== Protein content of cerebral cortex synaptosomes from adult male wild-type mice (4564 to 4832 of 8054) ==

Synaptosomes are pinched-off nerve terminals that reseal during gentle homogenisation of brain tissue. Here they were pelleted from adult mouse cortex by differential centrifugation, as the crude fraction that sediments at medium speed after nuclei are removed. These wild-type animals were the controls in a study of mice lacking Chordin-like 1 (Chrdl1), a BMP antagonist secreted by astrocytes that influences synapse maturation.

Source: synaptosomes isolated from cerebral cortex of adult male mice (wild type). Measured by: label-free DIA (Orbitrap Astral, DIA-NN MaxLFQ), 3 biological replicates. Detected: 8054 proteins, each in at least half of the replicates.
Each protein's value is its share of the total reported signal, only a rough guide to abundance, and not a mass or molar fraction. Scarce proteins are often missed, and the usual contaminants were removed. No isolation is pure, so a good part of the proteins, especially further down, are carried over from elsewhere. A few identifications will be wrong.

Pnma8b: 8.5 ppm; Gamma-aminobutyric acid receptor subunit delta (Gabrd): 8.5 ppm, annotated in: cell membrane; Acyl-CoA (8-3)-desaturase (Fads1): 8.5 ppm, annotated in: endoplasmic reticulum and mitochondrion; Biotin--protein ligase (Hlcs): 8.5 ppm, annotated in: cytoplasm and mitochondrion; HCLS1-associated protein X-1 (Hax1): 8.5 ppm, annotated in: mitochondrion and endoplasmic reticulum; Charged multivesicular body protein 5 (Chmp5): 8.5 ppm, annotated in: cytoplasm and cytosol; Chromobox protein homolog 1 (Cbx1): 8.5 ppm, annotated in: nucleus; Activating signal cointegrator 1 complex subunit 3 (Ascc3): 8.5 ppm, annotated in: nucleus and cytoplasm; Nectin-3 (Nectin3): 8.4 ppm, annotated in: cell membrane and postsynaptic cell membrane; Myocyte-specific enhancer factor 2D (Mef2d): 8.4 ppm, annotated in: nucleus; Pannexin-2 (Panx2): 8.4 ppm, annotated in: cell membrane and Golgi; Potassium voltage-gated channel subfamily A member 3 (Kcna3): 8.4 ppm, annotated in: cell membrane; Copine-8 (Cpne8): 8.4 ppm; Pcdhga2: 8.4 ppm; Diacylglycerol kinase delta (Dgkd): 8.4 ppm, annotated in: cell membrane and membrane; TNF receptor-associated factor 6 (Traf6): 8.4 ppm, annotated in: cytoplasm and cell cortex; Fibrinogen alpha chain (Fga): 8.4 ppm, annotated in: secreted; Amidophosphoribosyltransferase (Ppat): 8.4 ppm; Rab9 effector protein with kelch motifs (Rabepk): 8.4 ppm, annotated in: cytoplasm and endosome membrane; La-related protein 4B (Larp4b): 8.4 ppm, annotated in: cytoplasm and cytosol; Mesoderm-specific transcript protein (Mest): 8.4 ppm, annotated in: endoplasmic reticulum; Mitochondrial import inner membrane translocase subunit Tim10 B (Timm10b): 8.4 ppm, annotated in: mitochondrion; ADP-ribosylation factor GTPase-activating protein 3 (Arfgap3): 8.4 ppm, annotated in: cytoplasm and Golgi; Ragulator complex protein LAMTOR5 (Lamtor5): 8.4 ppm, annotated in: lysosome and cytoplasm; Dehydrogenase/reductase SDR family member 13 (Dhrs13): 8.4 ppm, annotated in: secreted; E3 ubiquitin-protein ligase BRE1B (Rnf40): 8.4 ppm, annotated in: nucleus; Cysteine protease ATG4C (Atg4c): 8.4 ppm, annotated in: cytoplasm; Transmembrane protein 94 (Tmem94): 8.4 ppm, annotated in: endoplasmic reticulum; Autotaxin (Enpp2): 8.3 ppm, annotated in: secreted; Merlin (Nf2): 8.3 ppm, annotated in: cell membrane and cell projection.
Alpha- and gamma-adaptin-binding protein p34 (Aagab): 8.3 ppm, annotated in: cytoplasm and cytosol; CAP-Gly domain-containing linker protein 3 (Clip3): 8.3 ppm, annotated in: cell membrane and cytoplasm; Netrin receptor DCC (Dcc): 8.3 ppm, annotated in: membrane; Translation initiation factor eIF2B subunit beta (Eif2b2): 8.3 ppm, annotated in: cytoplasm and cytosol; Reelin (Reln): 8.3 ppm, annotated in: secreted and extracellular space; Anaphase-promoting complex subunit 4 (Anapc4): 8.3 ppm, annotated in: nucleus; Maestro heat-like repeat-containing protein family member 1 (Mroh1): 8.3 ppm, annotated in: lysosome; Peptide chain release factor 1-like, mitochondrial (Mtrf1l): 8.3 ppm, annotated in: mitochondrion; Adenosine receptor A1 (Adora1): 8.3 ppm, annotated in: cell membrane; N-terminal kinase-like protein (Scyl1): 8.3 ppm, annotated in: cytoplasm and cytoskeleton; Sulfide:quinone oxidoreductase, mitochondrial (Sqor): 8.3 ppm, annotated in: mitochondrion; Nonsense-mediated mRNA decay factor SMG7 (Smg7): 8.3 ppm, annotated in: cytoplasm and nucleus; Mitochondrial ribosome-associated GTPase 1 (Mtg1): 8.3 ppm, annotated in: mitochondrion; Ubiquitin carboxyl-terminal hydrolase 8 (Usp8): 8.2 ppm, annotated in: cytoplasm and nucleus; Ankyrin repeat- and BTB/POZ domain-containing protein 3 (Abtb3): 8.2 ppm, annotated in: membrane; Sorting nexin-13 (Snx13): 8.2 ppm, annotated in: early endosome membrane; Attractin (Atrn): 8.2 ppm, annotated in: cell membrane; Melanoma inhibitory activity protein 2 (Mia2): 8.2 ppm, annotated in: endoplasmic reticulum; Ankyrin repeat domain-containing protein 46 (Ankrd46): 8.2 ppm, annotated in: membrane; Histone H2A type 2-A (Hist2h2aa1): 8.2 ppm, annotated in: nucleus and chromosome; Ubiquitin carboxyl-terminal hydrolase 30 (Usp30): 8.2 ppm, annotated in: mitochondrion; Activated CDC42 kinase 1 (Tnk2): 8.2 ppm, annotated in: cell membrane and nucleus; Histone deacetylase 5 (Hdac5): 8.2 ppm, annotated in: nucleus and cytoplasm; Ubiquitin carboxyl-terminal hydrolase 12 (Usp12): 8.2 ppm, annotated in: nucleus and cytoplasm; N-terminal EF-hand calcium-binding protein 3 (Necab3): 8.2 ppm, annotated in: Golgi; Transmembrane protein 186 (Tmem186): 8.2 ppm, annotated in: mitochondrion; Pcdhgb7: 8.2 ppm; Abcc8: 8.2 ppm; Protein FAM98A (Fam98a): 8.2 ppm; Importin-11 (Ipo11): 8.2 ppm, annotated in: cytoplasm and nucleus.
Secretogranin-2 (Scg2): 8.2 ppm, annotated in: secreted; Roundabout homolog 1 (Robo1): 8.2 ppm, annotated in: cell membrane and cell projection; AP-5 complex subunit sigma-1 (Ap5s1): 8.2 ppm, annotated in: cytoplasm and cytosol; Cyclin-dependent kinase 5 activator 2 (Cdk5r2): 8.2 ppm, annotated in: cell membrane; Protein CDV3 (Cdv3): 8.2 ppm, annotated in: cytoplasm; COMM domain-containing protein 10 (Commd10): 8.2 ppm, annotated in: cytoplasm and nucleus; Histone-binding protein RBBP4 (Rbbp4): 8.2 ppm, annotated in: nucleus and chromosome; RNA-binding protein Raly (Raly): 8.1 ppm, annotated in: nucleus; UV excision repair protein RAD23 homolog A (Rad23a): 8.1 ppm, annotated in: nucleus; MAM domain-containing glycosylphosphatidylinositol anchor protein 1 (Mdga1): 8.1 ppm, annotated in: cell membrane; CREB-regulated transcription coactivator 3 (Crtc3): 8.1 ppm, annotated in: nucleus and cytoplasm; Small ribosomal subunit protein uS3m (Mrps24): 8.1 ppm, annotated in: mitochondrion; Upstream-binding protein 1 (Ubp1): 8.1 ppm, annotated in: nucleus; Rab-3A-interacting protein (Rab3ip): 8.1 ppm, annotated in: cytoplasm and nucleus; Neuropilin-1 (Nrp1): 8.1 ppm, annotated in: mitochondrion and cell membrane; Tubby protein (Tub): 8.1 ppm, annotated in: cytoplasm and nucleus; Tyrosine-protein kinase Fer (Fer): 8.1 ppm, annotated in: cytoplasm and cytoskeleton; Copper chaperone for superoxide dismutase (Ccs): 8.1 ppm, annotated in: cytoplasm; Nucleobindin-2 (Nucb2): 8.1 ppm, annotated in: cytoplasm and perikaryon; TGF-beta-activated kinase 1 and MAP3K7-binding protein 1 (Tab1): 8.1 ppm, annotated in: cytoplasm and cytosol; CBP80/20-dependent translation initiation factor (Ctif): 8.1 ppm, annotated in: cytoplasm and perinuclear region; Phospholipid scramblase 3 (Plscr3): 8.1 ppm, annotated in: mitochondrion and nucleus; Volume-regulated anion channel subunit LRRC8B (Lrrc8b): 8 ppm, annotated in: cell membrane and endoplasmic reticulum; Pannexin-1 (Panx1): 8 ppm, annotated in: cell membrane and endoplasmic reticulum; Echinoderm microtubule-associated protein-like 6 (Eml6): 8 ppm, annotated in: cytoplasm and cytoskeleton; Alpha-parvin (Parva): 8 ppm, annotated in: cell junction and focal adhesion; Equilibrative nucleoside transporter 2 (Slc29a2): 8 ppm, annotated in: apical cell membrane and basolateral cell membrane; Peptidyl-prolyl cis-trans isomerase NIMA-interacting 4 (Pin4): 8 ppm, annotated in: nucleus and nucleolus; COMM domain-containing protein 3 (Commd3): 8 ppm, annotated in: cytoplasm and nucleus; Inositol-tetrakisphosphate 1-kinase (Itpk1): 8 ppm.
Rho GTPase-activating protein 31 (Arhgap31): 8 ppm, annotated in: cell projection and lamellipodium; Gasdermin-E (Gsdme): 8 ppm, annotated in: cell membrane and cytoplasm; DnaJ homolog subfamily B member 5 (Dnajb5): 8 ppm; Xanthine dehydrogenase/oxidase (Xdh): 8 ppm, annotated in: cytoplasm and peroxisome; Porphobilinogen deaminase (Hmbs): 8 ppm, annotated in: cytoplasm and cytosol; RNA polymerase II subunit A C-terminal domain phosphatase SSU72 (Ssu72): 8 ppm, annotated in: nucleus and cytoplasm; Vacuolar protein sorting-associated protein 37C (Vps37c): 8 ppm, annotated in: late endosome membrane; Thrombospondin type-1 domain-containing protein 7A (Thsd7a): 8 ppm, annotated in: cell membrane and cell projection; FHF complex subunit HOOK-interacting protein 1B (Fhip1b): 8 ppm; Filamin-B (Flnb): 8 ppm, annotated in: cytoplasm and cell cortex; Small ribosomal subunit protein uS14m (Mrps14): 8 ppm, annotated in: mitochondrion; RELT-like protein 1 (Rell1): 8 ppm, annotated in: cell membrane; Ribosomal protein S6 kinase alpha-3 (Rps6ka3): 8 ppm, annotated in: nucleus and cytoplasm; S2bpcox16: 7.9 ppm; TBC1 domain family member 23 (Tbc1d23): 7.9 ppm, annotated in: Golgi and cytoplasmic vesicle; Cyclin-dependent kinase 16 (Cdk16): 7.9 ppm, annotated in: cytoplasm and cytoplasmic vesicle; Myosin light chain 4 (Myl4): 7.9 ppm; N-acetylneuraminate lyase (Npl): 7.9 ppm, annotated in: cytoplasm; Type 2 phosphatidylinositol 4,5-bisphosphate 4-phosphatase (Pip4p2): 7.9 ppm, annotated in: late endosome membrane and lysosome; LHFPL tetraspan subfamily member 3 protein (Lhfpl3): 7.9 ppm, annotated in: membrane; E3 ubiquitin-protein ligase synoviolin (Syvn1): 7.9 ppm, annotated in: endoplasmic reticulum; Serine/threonine-protein kinase ULK2 (Ulk2): 7.9 ppm, annotated in: cytoplasmic vesicle membrane; Unconventional myosin-Vb (Myo5b): 7.9 ppm, annotated in: cytoplasm; Phosphatidylinositol 3,4,5-trisphosphate 5-phosphatase 2 (Inppl1): 7.9 ppm, annotated in: cytoplasm and cytosol; Galnt9: 7.9 ppm; Bis(5'-adenosyl)-triphosphatase (Fhit): 7.9 ppm, annotated in: cytoplasm and nucleus; Golgin subfamily A member 1 (Golga1): 7.9 ppm, annotated in: Golgi and cytoplasmic vesicle; Serine/threonine-protein kinase 11-interacting protein (Stk11ip): 7.9 ppm, annotated in: cytoplasm; RNA 2'-O-methyltransferase FBLL1 (Fbll1): 7.9 ppm, annotated in: nucleus and nucleolus; CUB and sushi domain-containing protein 1 (Csmd1): 7.9 ppm, annotated in: membrane.
cGMP-specific 3',5'-cyclic phosphodiesterase (Pde5a): 7.9 ppm; FERM and PDZ domain-containing protein 4 (Frmpd4): 7.9 ppm, annotated in: cell projection and dendritic spine; Inafm2: 7.9 ppm; Palmdelphin (Palmd): 7.9 ppm, annotated in: cytoplasm and cell projection; Tetratricopeptide repeat protein 27 (Ttc27): 7.8 ppm; Guanine nucleotide exchange protein SMCR8 (Smcr8): 7.8 ppm, annotated in: cytoplasm and nucleus; SWI/SNF-related matrix-associated actin-dependent regulator of chromatin subfamily A member 2 (Smarca2): 7.8 ppm, annotated in: nucleus; H(+)/Cl(-) exchange transporter 7 (Clcn7): 7.8 ppm, annotated in: lysosome; Uridine 5'-monophosphate synthase (Umps): 7.8 ppm; Small ribosomal subunit protein mS26 (Mrps26): 7.8 ppm, annotated in: mitochondrion; Ubiquitin-conjugating enzyme E2 R2 (Ube2r2): 7.8 ppm; Target of rapamycin complex 2 subunit MAPKAP1 (Mapkap1): 7.8 ppm, annotated in: cell membrane and endoplasmic reticulum; E3 ubiquitin ligase Rnf121 (Rnf121): 7.7 ppm, annotated in: endoplasmic reticulum; E3 ubiquitin-protein ligase listerin (Ltn1): 7.7 ppm, annotated in: cytoplasm and cytosol; U6 snRNA-associated Sm-like protein LSm8 (Lsm8): 7.7 ppm, annotated in: nucleus; Fatty acyl-CoA reductase 1 (Far1): 7.7 ppm, annotated in: peroxisome; CD44 antigen (Cd44): 7.7 ppm, annotated in: cell membrane and cell projection; Solute carrier family 35 member G2 (Slc35g2): 7.7 ppm, annotated in: cell membrane and cytoplasmic vesicle; Nondiscriminating glutamyl-tRNA synthetase EARS2, mitochondrial (Ears2): 7.7 ppm, annotated in: mitochondrion; Potassium/sodium hyperpolarization-activated cyclic nucleotide-gated channel 3 (Hcn3): 7.7 ppm, annotated in: cell membrane; CDKN2A-interacting protein (Cdkn2aip): 7.7 ppm, annotated in: nucleus and nucleoplasm; SRSF protein kinase 1 (Srpk1): 7.7 ppm, annotated in: cytoplasm and nucleus; Ceramide synthase 4 (Cers4): 7.7 ppm, annotated in: endoplasmic reticulum; Tensin-1 (Tns1): 7.7 ppm, annotated in: cell surface and cell junction; Tax1-binding protein 1 homolog (Tax1bp1): 7.7 ppm, annotated in: cytoplasm and mitochondrion; Serine/threonine-protein phosphatase 4 regulatory subunit 4 (Ppp4r4): 7.7 ppm, annotated in: cytoplasm; Superkiller complex protein 3 (Skic3): 7.7 ppm, annotated in: cytoplasm and nucleus; LIM and senescent cell antigen-like-containing domain protein 1 (Lims1): 7.7 ppm, annotated in: cell junction and focal adhesion; Protein shisa-6 (Shisa6): 7.7 ppm, annotated in: postsynaptic density membrane; Brain and acute leukemia cytoplasmic protein (Baalc): 7.7 ppm, annotated in: cytoplasm and synapse.
Ran-binding protein 3 (Ranbp3): 7.7 ppm, annotated in: cytoplasm and nucleus; CD151 antigen (Cd151): 7.7 ppm, annotated in: cell membrane; Putative peptidyl-tRNA hydrolase PTRHD1 (Ptrhd1): 7.6 ppm; Centromere/kinetochore protein zw10 homolog (Zw10): 7.6 ppm, annotated in: cytoplasm and endoplasmic reticulum; Protein LSM14 homolog A (Lsm14a): 7.6 ppm, annotated in: cytoplasm and p-body; Interleukin-1 receptor-associated kinase 1 (Irak1): 7.6 ppm, annotated in: cytoplasm and nucleus; Protein O-glucosyltransferase 1 (Poglut1): 7.6 ppm, annotated in: endoplasmic reticulum; Mitochondrial adenyl nucleotide antiporter SLC25A24 (Slc25a24): 7.6 ppm, annotated in: mitochondrion; Cytochrome P450 7B1 (Cyp7b1): 7.6 ppm, annotated in: endoplasmic reticulum and microsome membrane; DNA fragmentation factor subunit alpha (Dffa): 7.6 ppm, annotated in: cytoplasm; Regulator of microtubule dynamics protein 2 (Rmdn2): 7.6 ppm, annotated in: membrane and cytoplasm; MARCKS-related protein (Marcksl1): 7.6 ppm, annotated in: cytoplasm and cytoskeleton; 1-phosphatidylinositol 4,5-bisphosphate phosphodiesterase beta-3 (Plcb3): 7.6 ppm, annotated in: cytoplasm and membrane; Cold shock domain-containing protein C2 (Csdc2): 7.6 ppm, annotated in: nucleus and cytoplasm; Fibroblast growth factor 1 (Fgf1): 7.6 ppm, annotated in: secreted and cytoplasm; Phosphoglycerate kinase 2 (Pgk2): 7.5 ppm, annotated in: cytoplasm; Single-stranded DNA-binding protein 2 (Ssbp2): 7.5 ppm, annotated in: nucleus; Pre-mRNA-processing-splicing factor 8 (Prpf8): 7.5 ppm, annotated in: nucleus; Ephrin-B1 (Efnb1): 7.5 ppm, annotated in: cell membrane and membrane raft; E3 ubiquitin-protein ligase CBL-B (Cblb): 7.5 ppm, annotated in: cytoplasm; Death-associated protein kinase 1 (Dapk1): 7.5 ppm; Probable ATP-dependent RNA helicase DDX20 (Ddx20): 7.5 ppm, annotated in: cytoplasm and nucleus; Double-stranded RNA-binding protein Staufen homolog 1 (Stau1): 7.5 ppm, annotated in: cytoplasm and rough endoplasmic reticulum; Proteolipid protein 2 (Plp2): 7.5 ppm, annotated in: membrane; LIM domain kinase 1 (Limk1): 7.5 ppm, annotated in: cytoplasm and nucleus; Membrane-associated guanylate kinase, WW and PDZ domain-containing protein 3 (Magi3): 7.5 ppm, annotated in: cell membrane and cell junction; Mitochondrial import receptor subunit TOM5 homolog (Tomm5): 7.5 ppm, annotated in: mitochondrion; Centriolar satellite-associated tubulin polyglutamylase complex regulator 1 (Cstpp1): 7.4 ppm, annotated in: cytoplasm and cytoskeleton; Protein DOP1B (Dop1b): 7.4 ppm, annotated in: early endosome membrane and Golgi; Protein KHNYN (Khnyn): 7.4 ppm.
Apolipoprotein D (Apod): 7.4 ppm, annotated in: secreted; Ubiquitin-protein ligase E3B (Ube3b): 7.4 ppm, annotated in: postsynaptic density; Protein TMED8 (Tmed8): 7.4 ppm; Dual specificity protein phosphatase 14 (Dusp14): 7.4 ppm; Rho guanine nucleotide exchange factor 6 (Arhgef6): 7.4 ppm, annotated in: cell projection and lamellipodium; Rho-related GTP-binding protein RhoF (Rhof): 7.4 ppm, annotated in: cell membrane and cytoplasm; Serine/threonine-protein phosphatase 2B catalytic subunit gamma isoform (Ppp3cc): 7.4 ppm, annotated in: mitochondrion; Carbonic anhydrase 1 (Ca1): 7.4 ppm, annotated in: cytoplasm; CCR4-NOT transcription complex subunit 9 (Cnot9): 7.3 ppm, annotated in: nucleus and cytoplasm; NIPA-like protein 3 (Nipal3): 7.3 ppm, annotated in: membrane; Maspardin (Spg21): 7.3 ppm, annotated in: cytoplasm; Sodium/potassium-transporting ATPase subunit alpha-4 (Atp1a4): 7.3 ppm, annotated in: cell membrane; Protein TANC1 (Tanc1): 7.3 ppm, annotated in: postsynaptic density; Actin-like protein 6B (Actl6b): 7.3 ppm, annotated in: nucleus; U2 small nuclear ribonucleoprotein auxiliary factor 35 kDa subunit-related protein 2 (Zrsr2): 7.3 ppm, annotated in: nucleus; TLC domain-containing protein 1 (Tlcd1): 7.3 ppm, annotated in: cell membrane; Inositol hexakisphosphate kinase 1 (Ip6k1): 7.3 ppm, annotated in: cytoplasm and nucleus; Ubiquitin thioesterase OTU1 (Yod1): 7.3 ppm, annotated in: cytoplasm; PCI domain-containing protein 2 (Pcid2): 7.3 ppm, annotated in: cytoplasm and nucleus; Large ribosomal subunit protein mL49 (Mrpl49): 7.3 ppm, annotated in: mitochondrion; Inositol-trisphosphate 3-kinase C (Itpkc): 7.3 ppm, annotated in: nucleus and cytoplasm; Transmembrane protein 151A (Tmem151a): 7.3 ppm, annotated in: endoplasmic reticulum and cell projection; Immunoglobulin superfamily containing leucine-rich repeat protein 2 (Islr2): 7.3 ppm, annotated in: cell membrane; Beta-secretase 1 (Bace1): 7.3 ppm, annotated in: cell membrane and Golgi; PRELI domain-containing protein 1, mitochondrial (Prelid1): 7.3 ppm, annotated in: mitochondrion; Multiple PDZ domain protein (Mpdz): 7.3 ppm, annotated in: cell membrane and apical cell membrane; Lysosomal alpha-mannosidase (Man2b1): 7.3 ppm, annotated in: lysosome; Interleukin-1 receptor accessory protein (Il1rap): 7.2 ppm, annotated in: cell membrane and secreted; EKC/KEOPS complex subunit Lage3 (Lage3): 7.2 ppm, annotated in: cytoplasm and nucleus; F-box only protein 7 (Fbxo7): 7.2 ppm, annotated in: cytoplasm and nucleus.
Small ribosomal subunit protein mS37 (Chchd1): 7.2 ppm, annotated in: mitochondrion and nucleus; AT-rich interactive domain-containing protein 1B (Arid1b): 7.2 ppm, annotated in: nucleus; Voltage-gated potassium channel KCNC2 (Kcnc2): 7.2 ppm, annotated in: cell membrane and membrane; E3 ubiquitin-protein ligase LRSAM1 (Lrsam1): 7.2 ppm, annotated in: cytoplasm; Transmembrane and coiled-coil domains protein 1 (Tmcc1): 7.2 ppm, annotated in: endoplasmic reticulum; Ubiquitin-associated domain-containing protein 1 (Ubac1): 7.2 ppm, annotated in: cytoplasm; Fibronectin type III domain-containing protein 10 (Fndc10): 7.1 ppm, annotated in: membrane; Ras GTPase-activating-like protein IQGAP2 (Iqgap2): 7.1 ppm; Fibrinogen C domain-containing protein 1 (Fibcd1): 7.1 ppm, annotated in: membrane; Selenide, water dikinase 2 (Sephs2): 7.1 ppm; Nuclear pore complex protein Nup93 (Nup93): 7.1 ppm, annotated in: nucleus and nuclear pore complex; Peroxisomal membrane protein 11B (Pex11b): 7.1 ppm, annotated in: peroxisome; Leucine-rich repeat and fibronectin type-III domain-containing protein 2 (Lrfn2): 7.1 ppm, annotated in: membrane and synapse; NAD(P)H dehydrogenase [quinone] 1 (Nqo1): 7.1 ppm, annotated in: cytoplasm and cytosol; Alpha-(1,6)-fucosyltransferase (Fut8): 7.1 ppm, annotated in: Golgi; Plexin domain-containing protein 1 (Plxdc1): 7.1 ppm, annotated in: cell membrane and cell junction; cGMP-dependent protein kinase 1 (Prkg1): 7.1 ppm, annotated in: cytoplasm; Sorting nexin-33 (Snx33): 7.1 ppm, annotated in: cytoplasm and cytosol; Kelch-like protein 26 (Klhl26): 7.1 ppm; Zfyve9: 7.1 ppm; Uracil phosphoribosyltransferase homolog (Uprt): 7.1 ppm, annotated in: cytoplasm and nucleus; Proto-oncogene vav (Vav1): 7.1 ppm; Signal transducer and activator of transcription 1 (Stat1): 7.1 ppm, annotated in: cytoplasm and nucleus; Testis-specific Y-encoded-like protein 4 (Tspyl4): 7.1 ppm; Ragulator complex protein LAMTOR2 (Lamtor2): 7.1 ppm, annotated in: late endosome membrane and lysosome; Kelch-like protein 42 (Klhl42): 7.1 ppm, annotated in: cytoplasm and cytoskeleton; Fas apoptotic inhibitory molecule 1 (Faim): 7.1 ppm, annotated in: cytoplasm; Ubiquitin-conjugating enzyme E2 variant 3 (Uevld): 7 ppm; Solute carrier family 25 member 35 (Slc25a35): 7 ppm, annotated in: mitochondrion; Kinase non-catalytic C-lobe domain-containing protein 1 (Kndc1): 7 ppm, annotated in: cell projection and dendrite.
Testican-1 (Spock1): 7 ppm, annotated in: secreted and extracellular space; Microtubule-associated protein 9 (Map9): 7 ppm, annotated in: cytoplasm and cytoskeleton; Fryl: 7 ppm; BCL2/adenovirus E1B 19 kDa protein-interacting protein 3-like (Bnip3l): 7 ppm, annotated in: nucleus and endoplasmic reticulum; Protein pelota homolog (Pelo): 7 ppm, annotated in: cytoplasm; Cytochrome P450 4X1 (Cyp4x1): 7 ppm, annotated in: endoplasmic reticulum and microsome membrane; Mitochondrial inner membrane m-AAA protease component AFG3L1 (Afg3l1): 7 ppm, annotated in: mitochondrion; Mitogen-activated protein kinase kinase kinase 10 (Map3k10): 7 ppm; Transcription factor HIVEP2 (Hivep2): 7 ppm, annotated in: nucleus; Pcdha12: 7 ppm; Shootin-1 (Shtn1): 7 ppm, annotated in: perikaryon and cell projection; Protein S100-A13 (S100a13): 6.9 ppm, annotated in: cytoplasm and secreted; Mitoferrin-2 (Slc25a28): 6.9 ppm, annotated in: mitochondrion; Vezatin (Vezt): 6.9 ppm, annotated in: cell membrane and cell projection; Endoplasmic reticulum-Golgi intermediate compartment protein 2 (Ergic2): 6.9 ppm, annotated in: endoplasmic reticulum and Golgi; Prominin-1 (Prom1): 6.9 ppm, annotated in: apical cell membrane and cell projection; Splicing factor 45 (Rbm17): 6.9 ppm, annotated in: nucleus; Phospholipid phosphatase-related protein type 5 (Plppr5): 6.9 ppm, annotated in: cell membrane; Ras GTPase-activating-like protein IQGAP1 (Iqgap1): 6.9 ppm, annotated in: cell membrane and nucleus; Small ribosomal subunit protein mS40 (Mrps18b): 6.9 ppm, annotated in: mitochondrion; Phospholipid-transporting ATPase ABCA1 (Abca1): 6.9 ppm, annotated in: cell membrane and endosome; RCC1 and BTB domain-containing protein 1 (Rcbtb1): 6.9 ppm, annotated in: nucleus; Glutamate-rich protein 5 (Erich5): 6.9 ppm; Cilia- and flagella-associated protein 36 (Cfap36): 6.9 ppm, annotated in: nucleus and cytoplasm; Large ribosomal subunit protein uL14m (Mrpl14): 6.9 ppm, annotated in: mitochondrion; Diphosphomevalonate decarboxylase (Mvd): 6.9 ppm, annotated in: cytoplasm; DBIRD complex subunit ZNF326 (Znf326): 6.9 ppm, annotated in: nucleus; N-acetylgalactosamine-6-sulfatase (Galns): 6.9 ppm, annotated in: lysosome; Thiamine-triphosphatase (Thtpa): 6.9 ppm, annotated in: cytoplasm.